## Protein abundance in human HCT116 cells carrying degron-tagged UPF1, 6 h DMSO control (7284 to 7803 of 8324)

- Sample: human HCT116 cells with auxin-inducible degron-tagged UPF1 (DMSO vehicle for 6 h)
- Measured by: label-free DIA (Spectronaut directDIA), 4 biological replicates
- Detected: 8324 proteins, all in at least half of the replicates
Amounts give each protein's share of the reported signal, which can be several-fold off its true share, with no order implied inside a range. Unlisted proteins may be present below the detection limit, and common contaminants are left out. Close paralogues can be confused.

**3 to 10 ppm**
Gene,Protein name
A0A0J9YYD9,Tudor domain-containing protein
A0A1W2PQ13,Major facilitator superfamily domain containing 14A
A0A1W2PRQ8,Protein DGCR6
A0A494C100,MCM domain-containing protein
ABRAXAS1,BRCA1-A complex subunit Abraxas 1
ADARB1,Double-stranded RNA-specific editase 1
AFF1,AF4/FMR2 family member 1
AGFG2,Arf-GAP domain and FG repeat-containing protein 2
AGRN,Agrin
AP5B1,AP-5 complex subunit beta-1
AP5M1,AP-5 complex subunit mu-1
APLF,Aprataxin and PNK-like factor
ARG2,"Arginase-2, mitochondrial"
ARHGEF26,Rho guanine nucleotide exchange factor 26
ARID4A,AT-rich interactive domain-containing protein 4A
ARNTL,Aryl hydrocarbon receptor nuclear translocator-like protein 1
ARSK,Arylsulfatase K
ASB1,Ankyrin repeat and SOCS box protein 1
ASXL2,Putative Polycomb group protein ASXL2
BACE2,Beta-secretase 2
BBS1,BBSome complex member BBS1
BIVM-ERCC5,
BLTP3B,Bridge-like lipid transfer protein family member 3B
BOK,Bcl-2-related ovarian killer protein
BSPRY,B box and SPRY domain-containing protein
C12orf60,Uncharacterized protein C12orf60
C19orf54,
CA13,Carbonic anhydrase 13
CABIN1,Calcineurin-binding protein cabin-1
CASP8AP2,CASP8-associated protein 2
CBLC,E3 ubiquitin-protein ligase CBL-C
CCSER2,Serine-rich coiled-coil domain-containing protein 2
CDK16,Cyclin-dependent kinase 16
CDT1,DNA replication factor Cdt1
CEP290,Centrosomal protein of 290 kDa
CFAP418,Cilia- and flagella-associated protein 418
CHKB,Choline/ethanolamine kinase
CHPF2,Chondroitin sulfate glucuronyltransferase
CLN3,Battenin
CNNM4,Metal transporter CNNM4
CNOT8,CCR4-NOT transcription complex subunit 8
DAAM1,Disheveled-associated activator of morphogenesis 1
DEAF1,Deformed epidermal autoregulatory factor 1 homolog
DENND5B,DENN domain-containing protein 5B
DEPDC1B,DEP domain-containing protein 1B
DOCK11,Dedicator of cytokinesis protein 11
DOLK,Dolichol kinase
DTWD1,tRNA-uridine aminocarboxypropyltransferase 1
ENSG00000291171,
ENTR1,Endosome-associated-trafficking regulator 1
FBXO42,F-box only protein 42
FBXW9,F-box/WD repeat-containing protein 9
FCHO1,F-BAR domain only protein 1
FPGT,Fucose-1-phosphate guanylyltransferase
FRRS1,Ferric-chelate reductase 1
GALT,Galactose-1-phosphate uridylyltransferase
GAS2L1,GAS2-like protein 1
GATAD1,GATA zinc finger domain-containing protein 1
GLDC,"Glycine dehydrogenase (decarboxylating), mitochondrial"
GNA12,Guanine nucleotide-binding protein subunit alpha-12
GNG4,Guanine nucleotide-binding protein G(I)/G(S)/G(O) subunit gamma-4
GPRC5B,G-protein coupled receptor family C group 5 member B
GRHL1,Grainyhead-like protein 1 homolog
IER2,Immediate early response gene 2 protein
IGFBP6,Insulin-like growth factor-binding protein 6
IL6ST,Interleukin-6 receptor subunit beta
ILRUN,Protein ILRUN
INSR,Insulin receptor
IRF5,Interferon regulatory factor 5
ITPKC,Inositol-trisphosphate 3-kinase C
KBTBD2,Kelch repeat and BTB domain-containing protein 2
KDM2B,Lysine-specific demethylase 2B
KLHL22,Kelch-like protein 22
KLHL36,Kelch-like protein 36
LIN9,Protein lin-9 homolog
LPIN3,Phosphatidate phosphatase LPIN3
LZTR1,Leucine-zipper-like transcriptional regulator 1
M1AP,Meiosis 1 arrest protein
MAGEA3,Melanoma-associated antigen 3
MAGEF1,Melanoma-associated antigen F1
MAML1,Mastermind-like protein 1
MAP3K4,Mitogen-activated protein kinase kinase kinase 4
MBD4,Methyl-CpG-binding domain protein 4
MCUR1,Mitochondrial calcium uniporter regulator 1
METTL7A,Putative methyltransferase-like protein 7A
MFSD6,Major facilitator superfamily domain-containing protein 6
MGAT5,"Alpha-1,6-mannosylglycoprotein 6-beta-N-acetylglucosaminyltransferase A"
MIF4GD,MIF4G domain-containing protein
MIIP,Migration and invasion-inhibitory protein
MROH6,Maestro heat-like repeat-containing protein family member 6
MTF1,Metal regulatory transcription factor 1
MTRES1,Mitochondrial transcription rescue factor 1
MYO10,Unconventional myosin-X
MZT2A,Mitotic-spindle organizing protein 2A
NARF,Nuclear prelamin A recognition factor
NCOR1,Nuclear receptor corepressor 1
NHS,Actin remodeling regulator NHS
NMNAT3,Nicotinamide/nicotinic acid mononucleotide adenylyltransferase 3
NXPH4,Neurexophilin-4
OSMR,Oncostatin-M-specific receptor subunit beta
PAXIP1,PAX-interacting protein 1
PEAK1,Inactive tyrosine-protein kinase PEAK1
PLCB4,"1-phosphatidylinositol 4,5-bisphosphate phosphodiesterase beta-4"
PLEKHB2,Pleckstrin homology domain-containing family B member 2
PLEKHH3,Pleckstrin homology domain-containing family H member 3
PLEKHN1,Pleckstrin homology domain-containing family N member 1
PREX1,"Phosphatidylinositol 3,4,5-trisphosphate-dependent Rac exchanger 1 protein"
PRKAB2,5'-AMP-activated protein kinase subunit beta-2
RASSF3,Ras association domain-containing protein 3
RASSF8,Ras association domain-containing protein 8
RBM10,
RCOR2,REST corepressor 2
REX1BD,Required for excision 1-B domain-containing protein
RIPOR1,Rho family-interacting cell polarization regulator 1
RNF121,E3 ubiquitin ligase RNF121
RNF6,E3 ubiquitin-protein ligase RNF6
RNFT1,E3 ubiquitin-protein ligase RNFT1
SENP5,Sentrin-specific protease 5
SESN2,Sestrin-2
SETD5,Histone-lysine N-methyltransferase SETD5
SH3BP2,SH3 domain-binding protein 2
SHB,SH2 domain-containing adapter protein B
SLC39A4,Zinc transporter ZIP4
SLC9A1,Sodium/hydrogen exchanger 1
SMARCD3,SWI/SNF-related matrix-associated actin-dependent regulator of chromatin subfamily D member 3
SMOX,Spermine oxidase
SNAPC5,snRNA-activating protein complex subunit 5
SNX24,Sorting nexin-24
SNX7,Sorting nexin-7
SP110,Sp110 nuclear body protein
SPATA20,Spermatogenesis-associated protein 20
SPIRE1,Protein spire homolog 1
STING1,Stimulator of interferon genes protein
SUPT3H,Transcription initiation protein SPT3 homolog
TAF13,Transcription initiation factor TFIID subunit 13
TARS3,"Threonine--tRNA ligase 2, cytoplasmic"
TBC1D30,TBC1 domain family member 30
TBC1D7,TBC1 domain family member 7
TMEM131L,Transmembrane protein 131-like
TMLHE,"Trimethyllysine dioxygenase, mitochondrial"
TNFRSF1A,Tumor necrosis factor receptor superfamily member 1A
TNKS,Poly [ADP-ribose] polymerase tankyrase-1
TPCN1,Two pore channel protein 1
TPST1,Protein-tyrosine sulfotransferase 1
TRIM36,E3 ubiquitin-protein ligase TRIM36
TRIM37,E3 ubiquitin-protein ligase TRIM37
TTC21B,Tetratricopeptide repeat protein 21B
TTYH3,Protein tweety homolog 3
UBN2,Ubinuclein-2
UBOX5,RING finger protein 37
USP1,Ubiquitin carboxyl-terminal hydrolase 1
USP25,Ubiquitin carboxyl-terminal hydrolase 25
VEZT,Vezatin
WDR35,WD repeat-containing protein 35
YPEL5,Protein yippee-like 5
ZFP64,Zinc finger protein 64
ZHX3,Zinc fingers and homeoboxes protein 3
ZNF217,Zinc finger protein 217
ZNF516,Zinc finger protein 516
ZNF525,Zinc finger protein 525
ZNF552,Zinc finger protein 552
ZNF652,Zinc finger protein 652
ZSCAN21,Zinc finger and SCAN domain-containing protein 21
ZSCAN26,Zinc finger and SCAN domain-containing protein 26
ZSWIM8,Zinc finger SWIM domain-containing protein 8

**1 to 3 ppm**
Gene name,Protein name
ABAT,"4-aminobutyrate aminotransferase, mitochondrial"
ABCA7,Phospholipid-transporting ATPase ABCA7
ABCB11,Bile salt export pump
ADAMTS14,A disintegrin and metalloproteinase with thrombospondin motifs 14
ADAT2,tRNA-specific adenosine deaminase 2
ADGRG1,Adhesion G-protein coupled receptor G1
AEN,Apoptosis-enhancing nuclease
AGPAT4,1-acyl-sn-glycerol-3-phosphate acyltransferase delta
AKIRIN2,Akirin-2
AMACR,Alpha-methylacyl-CoA racemase
ANKRD10,Ankyrin repeat domain-containing protein 10
ANKRD13A,Ankyrin repeat domain-containing protein 13A
ANKRD50,Ankyrin repeat domain-containing protein 50
ANKS3,Ankyrin repeat and SAM domain-containing protein 3
APAF1,Apoptotic protease-activating factor 1
APBB1,Amyloid beta precursor protein binding family B member 1
APPL2,DCC-interacting protein 13-beta
ARFGEF3,Brefeldin A-inhibited guanine nucleotide-exchange protein 3
ARHGEF17,Rho guanine nucleotide exchange factor 17
ARHGEF35,Rho guanine nucleotide exchange factor 35
ARL14EP,ARL14 effector protein
ARNT,Aryl hydrocarbon receptor nuclear translocator
ARSA,Arylsulfatase A
ARSB,Arylsulfatase B
ASNSD1,Asparagine synthetase domain-containing protein 1
ATAT1,Alpha-tubulin N-acetyltransferase 1
ATP2C2,Calcium-transporting ATPase type 2C member 2
ATXN1L,Ataxin-1-like
ATXN7L1,Ataxin-7-like protein 1
AXIN1,Axin-1
B4DXG7,"cDNA FLJ57652, highly similar to Ephrin-A3"
BAHD1,Bromo adjacent homology domain-containing 1 protein
BAP1,Ubiquitin carboxyl-terminal hydrolase BAP1
BNIP3L,BCL2/adenovirus E1B 19 kDa protein-interacting protein 3-like
BRSK2,Serine/threonine-protein kinase BRSK2
C1orf43,Protein C1orf43
C1orf50,Uncharacterized protein C1orf50
C2CD3,C2 domain-containing protein 3
CAPN9,Calpain-9
CASP9,Caspase-9
CBY1,Protein chibby homolog 1
CCDC186,Coiled-coil domain-containing protein 186
CCDC71,Coiled-coil domain-containing protein 71
CCDC77,Coiled-coil domain-containing protein 77
CCM2,Cerebral cavernous malformations 2 protein
CDK17,Cyclin-dependent kinase 17
CDKN1B,Cyclin-dependent kinase inhibitor 1B
CELSR1,Cadherin EGF LAG seven-pass G-type receptor 1
CENPL,Centromere protein L
CENPO,Centromere protein O
CEP76,Centrosomal protein of 76 kDa
CEP83,Centrosomal protein of 83 kDa
CFAP97,Cilia- and flagella-associated protein 97
CHD3,Chromodomain-helicase-DNA-binding protein 3
CHD6,Chromodomain-helicase-DNA-binding protein 6
CHM,Rab proteins geranylgeranyltransferase component A 1
CHST12,Carbohydrate sulfotransferase 12
CKAP2L,Cytoskeleton-associated protein 2-like
CLCN5,H(+)/Cl(-) exchange transporter 5
CNTNAP1,Contactin-associated protein 1
COA5,Cytochrome c oxidase assembly factor 5
CORO1A,Coronin-1A
CPEB4,Cytoplasmic polyadenylation element-binding protein 4
CRY1,Cryptochrome-1
CRY2,Cryptochrome-2
CSKMT,"Citrate synthase-lysine N-methyltransferase CSKMT, mitochondrial"
CUX1,
CYP2U1,Cytochrome P450 2U1
CYREN,Cell cycle regulator of non-homologous end joining
DCAF10,DDB1- and CUL4-associated factor 10
DCBLD1,"Discoidin, CUB and LCCL domain-containing protein 1"
DCLRE1C,Protein artemis
DENND2D,DENN domain-containing protein 2D
DGKQ,Diacylglycerol kinase theta
DMD,Dystrophin
DMWD,Dystrophia myotonica WD repeat-containing protein
DNA2,DNA replication ATP-dependent helicase/nuclease DNA2
DNAJC24,DnaJ homolog subfamily C member 24
DTWD2,tRNA-uridine aminocarboxypropyltransferase 2
DYNLT3,Dynein light chain Tctex-type 3
DZIP3,E3 ubiquitin-protein ligase DZIP3
E2F3,Transcription factor E2F3
E2F6,Transcription factor E2F6
E7EVH7,Kinesin light chain
E9PRC5,Uncharacterized protein
EFCAB14,EF-hand calcium-binding domain-containing protein 14
EME1,Structure-specific endonuclease subunit EME1
EML1,Echinoderm microtubule-associated protein-like 1
EPG5,Ectopic P granules protein 5 homolog
EPOP,Elongin BC and Polycomb repressive complex 2-associated protein
ERBB3,Receptor tyrosine-protein kinase erbB-3
ERVMER34-1,Endogenous retroviral envelope protein HEMO
EVI5,Ecotropic viral integration site 5 protein homolog
FAM111B,Serine protease FAM111B
FAM126A,
FAM174A,Membrane protein FAM174A
FAM193A,Protein FAM193A
FANCC,Fanconi anemia group C protein
FASTK,Fas-activated serine/threonine kinase
FBXL15,F-box/LRR-repeat protein 15
FBXO4,F-box only protein 4
FIZ1,Flt3-interacting zinc finger protein 1
FKBPL,FK506-binding protein-like
FSTL1,Follistatin-related protein 1
GALNT18,Polypeptide N-acetylgalactosaminyltransferase 18
GAS2L3,GAS2-like protein 3
GAS6,Growth arrest-specific protein 6
GEN1,Flap endonuclease GEN homolog 1
GGT7,Glutathione hydrolase 7
GMIP,GEM-interacting protein
GNB5,Guanine nucleotide-binding protein subunit beta-5
GPBP1,Vasculin
GPSM1,G-protein-signaling modulator 1
GTF3A,Transcription factor IIIA
GTPBP2,GTP-binding protein 2
GXYLT1,Glucoside xylosyltransferase 1
HDAC8,Histone deacetylase 8
HDDC3,"Guanosine-3',5'-bis(diphosphate) 3'-pyrophosphohydrolase MESH1"
HECTD4,Probable E3 ubiquitin-protein ligase HECTD4
HERPUD2,Homocysteine-responsive endoplasmic reticulum-resident ubiquitin-like domain member 2 protein
HSF2,Heat shock factor protein 2
IBTK,Inhibitor of Bruton tyrosine kinase
ICE1,Little elongation complex subunit 1
IFIT1B,Protein IFIT1 homolog B
IFT122,Intraflagellar transport protein 122 homolog
IFT52,Intraflagellar transport protein 52 homolog
IFT57,Intraflagellar transport protein 57 homolog
IKZF5,Zinc finger protein Pegasus
ING2,Inhibitor of growth protein 2
IRF2,Interferon regulatory factor 2
ITFG2,KICSTOR complex protein ITFG2
ITGB8,Integrin beta-8
JARID2,Protein Jumonji
JMY,Junction-mediating and -regulatory protein
JRKL,Jerky protein homolog-like
KATNAL1,Katanin p60 ATPase-containing subunit A-like 1
KATNBL1,KATNB1-like protein 1
KBTBD7,Kelch repeat and BTB domain-containing protein 7
KCTD12,BTB/POZ domain-containing protein KCTD12
KDM6A,Lysine-specific demethylase 6A
KLF2,Krueppel-like factor 2
KLF3,Krueppel-like factor 3
KLHL21,Kelch-like protein 21
KPTN,KICSTOR complex protein kaptin
LIPE,Hormone-sensitive lipase
LITAF,Lipopolysaccharide-induced tumor necrosis factor-alpha factor
LMTK2,Serine/threonine-protein kinase LMTK2
LRFN1,Leucine-rich repeat and fibronectin type III domain-containing protein 1
LRIG3,Leucine-rich repeats and immunoglobulin-like domains protein 3
LRP10,Low-density lipoprotein receptor-related protein 10
LRRC8D,Volume-regulated anion channel subunit LRRC8D
LSM11,U7 snRNA-associated Sm-like protein LSm11
MACC1,Metastasis-associated in colon cancer protein 1
MACIR,Macrophage immunometabolism regulator
MADD,MAP kinase-activating death domain protein
MANEAL,"Glycoprotein endo-alpha-1,2-mannosidase-like protein"
MARK1,Serine/threonine-protein kinase MARK1
MASTL,Serine/threonine-protein kinase greatwall
MBTD1,MBT domain-containing protein 1
MBTPS1,Membrane-bound transcription factor site-1 protease
MCOLN1,Mucolipin-1
MDP1,Magnesium-dependent phosphatase 1
MEF2A,Myocyte-specific enhancer factor 2A
MFSD12,Major facilitator superfamily domain-containing protein 12
MFSD14B,Hippocampus abundant transcript-like protein 1
MFSD8,Major facilitator superfamily domain-containing protein 8
MKNK1,MAP kinase-interacting serine/threonine-protein kinase 1
MLX,Max-like protein X
MMAA,"Methylmalonic aciduria type A protein, mitochondrial"
MORC4,MORC family CW-type zinc finger protein 4
MPZL2,Myelin protein zero-like protein 2
MSL3,MSL complex subunit 3
MTHFD2L,"Bifunctional methylenetetrahydrofolate dehydrogenase/cyclohydrolase 2, mitochondrial"
MTMR9,Myotubularin-related protein 9
MUS81,Structure-specific endonuclease subunit MUS81
MVB12B,Multivesicular body subunit 12B
MYH15,Myosin-15
MYRF,Myelin regulatory factor
N4BP2,NEDD4-binding protein 2
NADSYN1,Glutamine-dependent NAD(+) synthetase
NAGS,"N-acetylglutamate synthase, mitochondrial"
NANP,N-acylneuraminate-9-phosphatase
NAT1,Arylamine N-acetyltransferase 1
NCOA7,Nuclear receptor coactivator 7
NDST1,Bifunctional heparan sulfate N-deacetylase/N-sulfotransferase 1
NDUFAF8,NADH dehydrogenase [ubiquinone] 1 alpha subcomplex assembly factor 8
NFKBIL1,NF-kappa-B inhibitor-like protein 1
NKIRAS1,NF-kappa-B inhibitor-interacting Ras-like protein 1
NKIRAS2,NF-kappa-B inhibitor-interacting Ras-like protein 2
NPEPL1,Probable aminopeptidase NPEPL1
NPRL2,GATOR1 complex protein NPRL2
OGFOD2,2-oxoglutarate and iron-dependent oxygenase domain-containing protein 2
OGFRL1,Opioid growth factor receptor-like protein 1
OTUD3,OTU domain-containing protein 3
PACS2,Phosphofurin acidic cluster sorting protein 2
PARP9,Protein mono-ADP-ribosyltransferase PARP9
PCMTD1,Protein-L-isoaspartate O-methyltransferase domain-containing protein 1
PCTP,Phosphatidylcholine transfer protein
PDE4A,"3',5'-cyclic-AMP phosphodiesterase 4A"
PDE8A,"High affinity cAMP-specific and IBMX-insensitive 3',5'-cyclic phosphodiesterase 8A"
PDZD2,PDZ domain-containing protein 2
PFKFB4,"6-phosphofructo-2-kinase/fructose-2,6-bisphosphatase 4"
PHF20,PHD finger protein 20
PIK3C2B,Phosphatidylinositol 4-phosphate 3-kinase C2 domain-containing subunit beta
PLAAT3,Phospholipase A and acyltransferase 3
PLCL2,Inactive phospholipase C-like protein 2
PLEKHA6,Pleckstrin homology domain-containing family A member 6
PLEKHF1,Pleckstrin homology domain-containing family F member 1
PLEKHG6,Pleckstrin homology domain-containing family G member 6
PLXNA3,Plexin-A3
POTEF,POTE ankyrin domain family member F
PPFIA3,Liprin-alpha-3
PPM1F,Protein phosphatase 1F
PPM1L,Protein phosphatase 1L
PPP1R13B,Apoptosis-stimulating of p53 protein 1
PRDM15,PR domain zinc finger protein 15
PRMT9,Protein arginine N-methyltransferase 9
PROSER3,Proline and serine-rich protein 3
PSD3,PH and SEC7 domain-containing protein 3
PSMB9,Proteasome subunit beta type-9
PWWP2A,PWWP domain-containing protein 2A
PYROXD2,Pyridine nucleotide-disulfide oxidoreductase domain-containing protein 2
PYURF,"Protein preY, mitochondrial"
R3HDM1,R3H domain-containing protein 1
RAB24,Ras-related protein Rab-24
RAB36,Ras-related protein Rab-36
RABEP2,Rab GTPase-binding effector protein 2
RAD54L2,Helicase ARIP4
RADX,RPA-related protein RADX
RAP1GAP2,Rap1 GTPase-activating protein 2
RARG,Retinoic acid receptor gamma
RB1CC1,RB1-inducible coiled-coil protein 1
RBKS,Ribokinase
RBPMS,RNA-binding protein with multiple splicing
RCCD1,RCC1 domain-containing protein 1
RCHY1,RING finger and CHY zinc finger domain-containing protein 1
REPS2,RalBP1-associated Eps domain-containing protein 2
RERE,Arginine-glutamic acid dipeptide repeats protein
RFTN1,Raftlin
RGPD1,RANBP2-like and GRIP domain-containing protein 1
RILPL1,RILP-like protein 1
RNF139,E3 ubiquitin-protein ligase RNF139
RPGR,X-linked retinitis pigmentosa GTPase regulator
RPL37,Large ribosomal subunit protein eL37
RPS6KC1,Ribosomal protein S6 kinase delta-1
RTL8A,Retrotransposon Gag-like protein 8A
RUFY3,Protein RUFY3
SARAF,Store-operated calcium entry-associated regulatory factor
SBF2,Myotubularin-related protein 13
SCAPER,S phase cyclin A-associated protein in the endoplasmic reticulum
SCLT1,Sodium channel and clathrin linker 1
SEMA4C,Semaphorin-4C
SEMA4D,Semaphorin-4D
SEPSECS,O-phosphoseryl-tRNA(Sec) selenium transferase
SERAC1,Protein SERAC1
SGK3,Serine/threonine-protein kinase Sgk3
SH2B1,SH2B adapter protein 1
SH3BP5,SH3 domain-binding protein 5
SH3BP5L,SH3 domain-binding protein 5-like
SHQ1,Protein SHQ1 homolog
SIMC1,SUMO-interacting motif-containing protein 1
SIRT2,NAD-dependent protein deacetylase sirtuin-2
SIVA1,Apoptosis regulatory protein Siva
SLC12A8,Solute carrier family 12 member 8
SLC29A3,Equilibrative nucleoside transporter 3
SLC6A8,Sodium- and chloride-dependent creatine transporter 1
SMYD2,N-lysine methyltransferase SMYD2
SNRK,SNF-related serine/threonine-protein kinase
SNX15,Sorting nexin-15
SNX30,Sorting nexin-30
SOX13,Transcription factor SOX-13
SP140L,Nuclear body protein SP140-like protein
SPEG,Striated muscle preferentially expressed protein kinase
SPHK2,Sphingosine kinase 2
SRRD,SRR1-like protein
STARD3,StAR-related lipid transfer protein 3
STAT6,Signal transducer and activator of transcription 6
STK33,Serine/threonine-protein kinase 33
STRADA,STE20-related kinase adapter protein alpha
STYX,Serine/threonine/tyrosine-interacting protein
SULT1A4,Sulfotransferase 1A4
SYK,Tyrosine-protein kinase SYK
SYNE3,Nesprin-3
SYNJ1,Synaptojanin-1
SYTL1,Synaptotagmin-like protein 1
TBC1D22B,TBC1 domain family member 22B
TBC1D31,TBC1 domain family member 31
TEC,Tyrosine-protein kinase Tec
THTPA,Thiamine-triphosphatase
TICRR,Treslin
TK2,"Thymidine kinase 2, mitochondrial"
TMEM120A,Transmembrane protein 120A
TMEM17,Transmembrane protein 17
TMEM186,Transmembrane protein 186
TMEM248,Transmembrane protein 248
TMEM260,Protein O-mannosyl-transferase TMEM260
TMEM59,Transmembrane protein 59
TMTC2,Protein O-mannosyl-transferase TMTC2
TNFRSF10D,Tumor necrosis factor receptor superfamily member 10D
TOB2,Protein Tob2
TP53,Cellular tumor antigen p53
TPGS1,Tubulin polyglutamylase complex subunit 1
TRAF3IP1,TRAF3-interacting protein 1
TRERF1,Transcriptional-regulating factor 1
TREX1,Three-prime repair exonuclease 1
TRIML2,Probable E3 ubiquitin-protein ligase TRIML2
TRMT13,tRNA:m(4)X modification enzyme TRM13 homolog
TRMT2B,tRNA (uracil-5-)-methyltransferase homolog B
TRMT44,Probable tRNA (uracil-O(2)-)-methyltransferase
TSPAN33,Tetraspanin-33
TSPYL2,Testis-specific Y-encoded-like protein 2
TTC7B,Tetratricopeptide repeat protein 7B
TTC8,Tetratricopeptide repeat protein 8
TYK2,Non-receptor tyrosine-protein kinase TYK2
TYW3,tRNA wybutosine-synthesizing protein 3 homolog
UBE3B,Ubiquitin-protein ligase E3B
UBN1,Ubinuclein-1
UNC13B,Protein unc-13 homolog B
UPRT,Uracil phosphoribosyltransferase homolog
USB1,U6 snRNA phosphodiesterase 1
USP12,Ubiquitin carboxyl-terminal hydrolase 12
USP38,Ubiquitin carboxyl-terminal hydrolase 38
USP54,Ubiquitin carboxyl-terminal hydrolase 54
WDR25,WD repeat-containing protein 25
WDR54,WD repeat-containing protein 54
WDR62,WD repeat-containing protein 62
XPR1,Solute carrier family 53 member 1
XYLB,Xylulose kinase
YY1AP1,YY1-associated protein 1
ZBED4,Zinc finger BED domain-containing protein 4
ZBTB14,Zinc finger and BTB domain-containing protein 14
ZBTB24,Zinc finger and BTB domain-containing protein 24
ZBTB33,Transcriptional regulator Kaiso
ZCCHC2,Zinc finger CCHC domain-containing protein 2
ZDHHC7,Palmitoyltransferase ZDHHC7
ZER1,Protein zer-1 homolog
ZFHX3,Zinc finger homeobox protein 3
ZFP36,mRNA decay activator protein ZFP36
ZKSCAN8,Zinc finger protein with KRAB and SCAN domains 8
ZMAT3,Zinc finger matrin-type protein 3
ZNF22,Zinc finger protein 22
ZNF276,Zinc finger protein 276
ZNF317,Zinc finger protein 317
ZNF354A,Zinc finger protein 354A
ZNF397,Zinc finger protein 397
ZNF496,Zinc finger protein 496
ZNF511,Zinc finger protein 511
ZNF567,Zinc finger protein 567
ZNF639,Zinc finger protein 639
ZNF649,Zinc finger protein 649
ZNF696,Zinc finger protein 696
ZNF708,Zinc finger protein 708
ZNF746,Zinc finger protein 746
ZNF839,Zinc finger protein 839
ZRSR2,U2 small nuclear ribonucleoprotein auxiliary factor 35 kDa subunit-related protein 2